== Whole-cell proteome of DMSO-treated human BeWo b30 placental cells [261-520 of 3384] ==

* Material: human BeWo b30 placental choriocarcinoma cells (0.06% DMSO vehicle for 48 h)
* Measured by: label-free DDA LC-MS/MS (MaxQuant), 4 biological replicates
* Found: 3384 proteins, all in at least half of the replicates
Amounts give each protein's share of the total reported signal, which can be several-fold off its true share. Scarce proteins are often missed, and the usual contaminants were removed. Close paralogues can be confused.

261. Protein lin-28 homolog B (LIN28B): 0.07%
262. Perilipin-3 (PLIN3): 0.069%
263. Cytochrome c oxidase subunit 5A, mitochondrial (COX5A): 0.069%
264. RNA-binding motif protein, X chromosome (RBMX): 0.069%
265. Vimentin (VIM): 0.069%
266. Ran-specific GTPase-activating protein (RANBP1): 0.069%
267. Protein phosphatase 1G (PPM1G): 0.068%
268. Catenin delta-1 (CTNND1): 0.068%
269. ATP synthase F(1) complex subunit alpha, mitochondrial (ATP5F1A): 0.068%
270. Proliferation-associated protein 2G4 (PA2G4): 0.068%
271. Nuclear transport factor 2 (NUTF2): 0.067%
272. Serine/arginine-rich splicing factor 11 (SRSF11): 0.067%
273. Isocitrate dehydrogenase [NADP], mitochondrial (IDH2): 0.067%
274. Serine-threonine kinase receptor-associated protein (STRAP): 0.067%
275. F-actin-capping protein subunit alpha-1 (CAPZA1): 0.066%
276. Pyruvate kinase PKM (PKM): 0.066%
277. Chloride intracellular channel protein 1 (CLIC1): 0.066%
278. Peptidyl-prolyl cis-trans isomerase B (PPIB): 0.065%
279. Splicing factor 3A subunit 1 (SF3A1): 0.065%
280. Protein enabled homolog (ENAH): 0.065%
281. Sorting nexin-5 (SNX5): 0.064%
282. 14 kDa phosphohistidine phosphatase (PHPT1): 0.064%
283. Bcl-2-associated transcription factor 1 (BCLAF1): 0.064%
284. Tumor protein D54 (TPD52L2): 0.064%
285. Adenylyl cyclase-associated protein 1 (CAP1): 0.064%
286. Cytochrome c oxidase subunit 4 isoform 1, mitochondrial (COX4I1): 0.064%
287. Histone H4 (H4C1): 0.064%
288. Pleckstrin homology domain-containing family A member 6 (PLEKHA6): 0.064%
289. NSFL1 cofactor p47 (NSFL1C): 0.063%
290. RNA-splicing ligase RtcB homolog (RTCB): 0.063%
291. Jupiter microtubule associated homolog 2 (JPT2): 0.063%
292. Sodium/potassium-transporting ATPase subunit alpha-1 (ATP1A1): 0.062%
293. Eukaryotic translation initiation factor 5B (EIF5B): 0.062%
294. Ras-related protein Rab-11B (RAB11B): 0.062%
295. Large ribosomal subunit protein uL11 (RPL12): 0.062%
296. Epidermal growth factor receptor substrate 15-like 1 (EPS15L1): 0.062%
297. Thioredoxin-dependent peroxide reductase, mitochondrial (PRDX3): 0.062%
298. SNW domain-containing protein 1 (SNW1): 0.062%
299. Cadherin-1 (CDH1): 0.061%
300. Proteasome subunit alpha type-7 (PSMA7): 0.061%
301. Leucine-rich PPR motif-containing protein, mitochondrial (LRPPRC): 0.061%
302. Small ribosomal subunit protein uS11 (RPS14): 0.061%
303. Polypyrimidine tract-binding protein 1 (PTBP1): 0.06%
304. Solute carrier family 2, facilitated glucose transporter member 3 (SLC2A3): 0.06%
305. Putative heat shock protein HSP 90-beta 2 (HSP90AB2P): 0.059%
306. Glutaredoxin-3 (GLRX3): 0.059%
307. Polyadenylate-binding protein 1 (PABPC1): 0.059%
308. CAP-Gly domain-containing linker protein 1 (CLIP1): 0.058%
309. Protein canopy homolog 2 (CNPY2): 0.058%
310. Platelet-activating factor acetylhydrolase IB subunit alpha2 (PAFAH1B2): 0.058%
311. Cell division cycle 5-like protein (CDC5L): 0.057%
312. Lamin-B2 (LMNB2): 0.057%
313. Tropomyosin alpha-3 chain (TPM3): 0.057%
314. Protein phosphatase 1 regulatory subunit 12A (PPP1R12A): 0.057%
315. Targeting protein for Xklp2 (TPX2): 0.057%
316. UBE2I: 0.056%
317. Shootin-1 (SHTN1): 0.056%
318. Protein S100-A10 (S100A10): 0.056%
319. Transketolase (TKT): 0.056%
320. Aconitate hydratase, mitochondrial (ACO2): 0.056%
321. Serine/threonine-protein kinase PAK 2 (PAK2): 0.056%
322. Na(+)/H(+) exchange regulatory cofactor NHE-RF1 (NHERF1): 0.056%
323. Ubiquilin-1 (UBQLN1): 0.056%
324. Non-histone chromosomal protein HMG-17 (HMGN2): 0.056%
325. RNA transcription, translation and transport factor protein (RTRAF): 0.055%
326. Integrin beta-1 (ITGB1): 0.055%
327. 26S proteasome regulatory subunit 6B (PSMC4): 0.055%
328. Prosaposin (PSAP): 0.055%
329. Spectrin beta chain, non-erythrocytic 1 (SPTBN1): 0.054%
330. Sickle tail protein homolog (KIAA1217): 0.054%
331. D-3-phosphoglycerate dehydrogenase (PHGDH): 0.054%
332. Cytochrome c oxidase subunit 2 (MT-CO2): 0.053%
333. Large ribosomal subunit protein bL12m (MRPL12): 0.053%
334. Membrane-associated progesterone receptor component 1 (PGRMC1): 0.053%
335. Apoptotic chromatin condensation inducer in the nucleus (ACIN1): 0.053%
336. Glycine cleavage system H protein, mitochondrial (GCSH): 0.053%
337. Coiled-coil domain-containing protein 124 (CCDC124): 0.052%
338. D-dopachrome decarboxylase (DDT): 0.052%
339. Transmembrane emp24 domain-containing protein 9 (TMED9): 0.052%
340. Paraspeckle component 1 (PSPC1): 0.052%
341. Succinate dehydrogenase [ubiquinone] iron-sulfur subunit, mitochondrial (SDHB): 0.052%
342. T-complex protein 1 subunit zeta (CCT6A): 0.051%
343. Ataxin-2-like protein (ATXN2L): 0.051%
344. Protein CutA (CUTA): 0.051%
345. Nuclear ubiquitous casein and cyclin-dependent kinase substrate 1 (NUCKS1): 0.051%
346. Transcription elongation regulator 1 (TCERG1): 0.051%
347. Single-stranded DNA-binding protein, mitochondrial (SSBP1): 0.051%
348. Vesicle-associated membrane protein-associated protein A (VAPA): 0.051%
349. Splicing factor 3A subunit 3 (SF3A3): 0.051%
350. NHP2-like protein 1 (SNU13): 0.051%
351. Transcription factor BTF3 (BTF3): 0.05%
352. Isocitrate dehydrogenase [NADP] cytoplasmic (IDH1): 0.05%
353. Flap endonuclease 1 (FEN1): 0.05%
354. Small ubiquitin-related modifier 2 (SUMO2): 0.049%
355. Insulin-like growth factor 2 mRNA-binding protein 3 (IGF2BP3): 0.049%
356. Double-stranded RNA-binding protein Staufen homolog 1 (STAU1): 0.049%
357. Heterogeneous nuclear ribonucleoprotein R (HNRNPR): 0.049%
358. Pre-mRNA-processing factor 40 homolog A (PRPF40A): 0.049%
359. Sorting nexin-2 (SNX2): 0.049%
360. Fatty acid synthase (FASN): 0.048%
361. 14-3-3 protein eta (YWHAH): 0.048%
362. Crk-like protein (CRKL): 0.048%
363. Clathrin light chain A (CLTA): 0.048%
364. Nuclear mitotic apparatus protein 1 (NUMA1): 0.048%
365. Endophilin-A2 (SH3GL1): 0.048%
366. Poly [ADP-ribose] polymerase 1 (PARP1): 0.048%
367. Non-selective voltage-gated ion channel VDAC1 (VDAC1): 0.048%
368. Nucleosome assembly protein 1-like 4 (NAP1L4): 0.047%
369. C-1-tetrahydrofolate synthase, cytoplasmic (MTHFD1): 0.047%
370. Proteasome activator complex subunit 1 (PSME1): 0.047%
371. Galectin-3 (LGALS3): 0.047%
372. Microtubule-associated protein RP/EB family member 1 (MAPRE1): 0.047%
373. Heterogeneous nuclear ribonucleoprotein H3 (HNRNPH3): 0.046%
374. High mobility group protein HMG-I/HMG-Y (HMGA1): 0.046%
375. Small ribosomal subunit protein eS21 (RPS21): 0.046%
376. Aldehyde dehydrogenase, mitochondrial (ALDH2): 0.046%
377. 28 kDa heat- and acid-stable phosphoprotein (PDAP1): 0.046%
378. Destrin (DSTN): 0.046%
379. Calponin-2 (CNN2): 0.045%
380. Calcyclin-binding protein (CACYBP): 0.045%
381. Pinin (PNN): 0.045%
382. Hsp90 co-chaperone Cdc37 (CDC37): 0.045%
383. Signal recognition particle 9 kDa protein (SRP9): 0.044%
384. Junctional adhesion molecule A (F11R): 0.044%
385. Ubiquitin-fold modifier 1 (UFM1): 0.044%
386. Serrate RNA effector molecule homolog (SRRT): 0.044%
387. Prefoldin subunit 6 (PFDN6): 0.043%
388. Non-selective voltage-gated ion channel VDAC2 (VDAC2): 0.043%
389. Nuclear migration protein nudC (NUDC): 0.043%
390. Ubiquitin-conjugating enzyme E2 variant 1 (UBE2V1): 0.043%
391. RNA-binding protein 4 (RBM4): 0.042%
392. Heme-binding protein 2 (HEBP2): 0.042%
393. Torsin-1A-interacting protein 1 (TOR1AIP1): 0.042%
394. Beta-hexosaminidase subunit beta (HEXB): 0.042%
395. Protein SON (SON): 0.042%
396. Basal cell adhesion molecule (BCAM): 0.042%
397. DnaJ homolog subfamily C member 9 (DNAJC9): 0.042%
398. RNA cytosine C(5)-methyltransferase NSUN2 (NSUN2): 0.042%
399. Large proline-rich protein BAG6 (BAG6): 0.041%
400. Cyclin-dependent kinases regulatory subunit 1 (CKS1B): 0.041%
401. DnaJ homolog subfamily B member 11 (DNAJB11): 0.041%
402. High mobility group protein B3 (HMGB3): 0.041%
403. Tropomodulin-3 (TMOD3): 0.041%
404. Small ribosomal subunit protein eS17 (RPS17): 0.041%
405. U6 snRNA-associated Sm-like protein LSm8 (LSM8): 0.041%
406. Sequestosome-1 (SQSTM1): 0.041%
407. Transgelin (TAGLN): 0.041%
408. Ubiquitin-like modifier-activating enzyme 1 (UBA1): 0.041%
409. Mesencephalic astrocyte-derived neurotrophic factor (MANF): 0.041%
410. Alpha-aminoadipic semialdehyde dehydrogenase (ALDH7A1): 0.041%
411. Cleavage stimulation factor subunit 2 (CSTF2): 0.04%
412. DnaJ homolog subfamily C member 8 (DNAJC8): 0.04%
413. U1 small nuclear ribonucleoprotein 70 kDa (SNRNP70): 0.04%
414. Lysosome-associated membrane glycoprotein 2 (LAMP2): 0.04%
415. Tumor protein D52 (TPD52): 0.04%
416. Far upstream element-binding protein 3 (FUBP3): 0.04%
417. FMR1-interacting protein NUFIP2 (NUFIP2): 0.04%
418. T-complex protein 1 subunit theta (CCT8): 0.04%
419. Centromere protein F (CENPF): 0.04%
420. AT-rich interactive domain-containing protein 3A (ARID3A): 0.039%
421. 6-phosphogluconolactonase (PGLS): 0.039%
422. Proteasome activator complex subunit 3 (PSME3): 0.039%
423. Dihydrolipoyllysine-residue succinyltransferase component of 2-oxoglutarate dehydrogenase complex, mitochondrial (DLST): 0.039%
424. Ubiquitin carboxyl-terminal hydrolase 5 (USP5): 0.039%
425. Septin-2 (SEPTIN2): 0.039%
426. ADP-sugar pyrophosphatase (NUDT5): 0.039%
427. Large ribosomal subunit protein eL31 (RPL31): 0.038%
428. Transport and Golgi organization protein 1 homolog (MIA3): 0.038%
429. DnaJ homolog subfamily C member 7 (DNAJC7): 0.038%
430. Focadhesin (FOCAD): 0.038%
431. Dipeptidyl peptidase 1 (CTSC): 0.038%
432. Splicing factor 1 (SF1): 0.038%
433. 26S proteasome non-ATPase regulatory subunit 11 (PSMD11): 0.038%
434. OCIA domain-containing protein 1 (OCIAD1): 0.038%
435. Vesicle-associated membrane protein 8 (VAMP8): 0.038%
436. Double-stranded RNA-specific adenosine deaminase (ADAR): 0.038%
437. Obg-like ATPase 1 (OLA1): 0.038%
438. Protein CDV3 homolog (CDV3): 0.038%
439. Eukaryotic translation initiation factor 5 (EIF5): 0.037%
440. Nuclear pore complex protein Nup153 (NUP153): 0.037%
441. Transcription factor BTF3 homolog 4 (BTF3L4): 0.037%
442. Transaldolase (TALDO1): 0.037%
443. Creatine kinase U-type, mitochondrial (CKMT1A): 0.037%
444. Eukaryotic translation initiation factor 3 subunit F (EIF3F): 0.037%
445. Prefoldin subunit 2 (PFDN2): 0.037%
446. SWI/SNF complex subunit SMARCC1 (SMARCC1): 0.037%
447. Clathrin interactor 1 (CLINT1): 0.037%
448. Alanine--tRNA ligase, cytoplasmic (AARS1): 0.037%
449. Actin-related protein 3 (ACTR3): 0.036%
450. 26S proteasome non-ATPase regulatory subunit 7 (PSMD7): 0.036%
451. Small ribosomal subunit protein uS7 (RPS5): 0.036%
452. Jupiter microtubule associated homolog 1 (JPT1): 0.036%
453. Low molecular weight phosphotyrosine protein phosphatase (ACP1): 0.036%
454. Adenylate kinase isoenzyme 1 (AK1): 0.036%
455. U4/U6.U5 tri-snRNP-associated protein 1 (SART1): 0.036%
456. Non-POU domain-containing octamer-binding protein (NONO): 0.036%
457. Drebrin (DBN1): 0.036%
458. Selenide, water dikinase 1 (SEPHS1): 0.036%
459. Ubiquitin carboxyl-terminal hydrolase isozyme L3 (UCHL3): 0.036%
460. Myosin-10 (MYH10): 0.035%
461. Calponin-3 (CNN3): 0.035%
462. Histone H2A.V (H2AZ2): 0.035%
463. Synaptopodin (SYNPO): 0.035%
464. Paxillin (PXN): 0.035%
465. Adenine phosphoribosyltransferase (APRT): 0.035%
466. Cell division control protein 42 homolog (CDC42): 0.034%
467. Transcriptional coactivator YAP1 (YAP1): 0.034%
468. Heme oxygenase 1 (HMOX1): 0.034%
469. Thioredoxin-like protein 1 (TXNL1): 0.034%
470. Emerin (EMD): 0.034%
471. Heat shock protein 105 kDa (HSPH1): 0.034%
472. Protein S100-P (S100P): 0.034%
473. Tubulin beta-6 chain (TUBB6): 0.034%
474. RNA-binding protein 39 (RBM39): 0.034%
475. Electron transfer flavoprotein subunit alpha, mitochondrial (ETFA): 0.034%
476. G-rich sequence factor 1 (GRSF1): 0.034%
477. CYB5A: 0.034%
478. Calcium homeostasis endoplasmic reticulum protein (CHERP): 0.033%
479. Ras-related protein Rab-7a (RAB7A): 0.033%
480. Zinc finger CCCH domain-containing protein 15 (ZC3H15): 0.033%
481. Acireductone dioxygenase (ADI1): 0.033%
482. Protein Niban 2 (NIBAN2): 0.033%
483. Dystroglycan 1 (DAG1): 0.033%
484. N-acetylglucosamine-6-sulfatase (GNS): 0.033%
485. BAG family molecular chaperone regulator 3 (BAG3): 0.033%
486. Protein SGT1 homolog (SUGT1): 0.033%
487. SUMO-activating enzyme subunit 1 (SAE1): 0.033%
488. Arf-GAP domain and FG repeat-containing protein 1 (AGFG1): 0.033%
489. UMP-CMP kinase (CMPK1): 0.033%
490. F-actin-capping protein subunit beta (CAPZB): 0.032%
491. ATP-dependent RNA helicase A (DHX9): 0.032%
492. Putative RNA-binding protein Luc7-like 2 (LUC7L2): 0.032%
493. Stomatin-like protein 2, mitochondrial (STOML2): 0.032%
494. Thioredoxin domain-containing protein 12 (TXNDC12): 0.032%
495. Pyruvate dehydrogenase E1 component subunit beta, mitochondrial (PDHB): 0.032%
496. NEDD8: 0.032%
497. Serpin B9 (SERPINB9): 0.032%
498. DnaJ homolog subfamily A member 2 (DNAJA2): 0.032%
499. Eukaryotic translation initiation factor 2 subunit 2 (EIF2S2): 0.032%
500. DNA (cytosine-5)-methyltransferase 1 (DNMT1): 0.032%
501. Enolase-phosphatase E1 (ENOPH1): 0.032%
502. Ubiquitin carboxyl-terminal hydrolase 14 (USP14): 0.032%
503. Transforming protein RhoA (RHOA): 0.032%
504. Eukaryotic translation initiation factor 3 subunit J (EIF3J): 0.032%
505. Ribonuclease inhibitor (RNH1): 0.031%
506. RNA-binding protein EWS (EWSR1): 0.031%
507. Large ribosomal subunit protein P1 (RPLP1): 0.031%
508. DBIRD complex subunit ZNF326 (ZNF326): 0.031%
509. E3 SUMO-protein ligase RanBP2 (RANBP2): 0.031%
510. Prolyl 4-hydroxylase subunit alpha-1 (P4HA1): 0.031%
511. Drebrin-like protein (DBNL): 0.03%
512. Hydroxymethylglutaryl-CoA synthase, cytoplasmic (HMGCS1): 0.03%
513. TATA-binding protein-associated factor 2N (TAF15): 0.03%
514. U1 small nuclear ribonucleoprotein C (SNRPC): 0.03%
515. DNA replication licensing factor MCM4 (MCM4): 0.03%
516. Glutaredoxin-related protein 5, mitochondrial (GLRX5): 0.03%
517. Pyrroline-5-carboxylate reductase 1, mitochondrial (PYCR1): 0.03%
518. Translocon-associated protein subunit alpha (SSR1): 0.03%
519. RNA-binding protein 3 (RBM3): 0.03%
520. Septin-9 (SEPTIN9): 0.03%